Title: Gallus gallus H1-10 – H1 histone family member X

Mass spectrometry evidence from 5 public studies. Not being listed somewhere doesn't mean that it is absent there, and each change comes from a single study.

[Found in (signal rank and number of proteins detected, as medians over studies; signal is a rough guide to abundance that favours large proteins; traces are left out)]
- midbrain; #230 of 5800 (1 study)
- chondrogenic micromass culture; #460 of 5900 (1 study)
- bursa of Fabricius (Gallus gallus with Reticuloendotheliosis virus); #1400 of 5600 (1 study)

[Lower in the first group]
- day 15 vs day 1 of chondrogenic culture — chondrogenic micromass cultures from chicken embryonic limb bud chondroprogenitor cells — 3.7x (n=3)
- day 6 vs day 1 of chondrogenic culture — chondrogenic micromass cultures from chicken embryonic limb bud chondroprogenitor cells — 1.9x (n=3)

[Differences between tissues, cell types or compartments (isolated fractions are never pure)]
- migrasomes (trypsin) vs cell body — Gallus gallus embryo cells — 1.5x higher (n=2)

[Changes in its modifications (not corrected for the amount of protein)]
- S195 phosphorylation (A0A1D5PKI0): cold storage at 16 °C for 1 day vs fresh — chicken embryos (blastoderm) — 3.3x lower (n=3)
- S195 phosphorylation (A0A1D5PKI0): diapause (cold storage at 16 °C for about a week) vs fresh — chicken embryos (blastoderm) — 3.2x lower (n=3)
- S195 phosphorylation (A0A1D5PKI0): 4 h incubation at 37.8 °C vs diapause — chicken embryos (blastoderm) — 3.9x higher (n=3)
- S39 phosphorylation (A0A1D5PKI0): 4 h incubation at 37.8 °C vs diapause — chicken embryos (blastoderm) — 1.8x higher (n=3)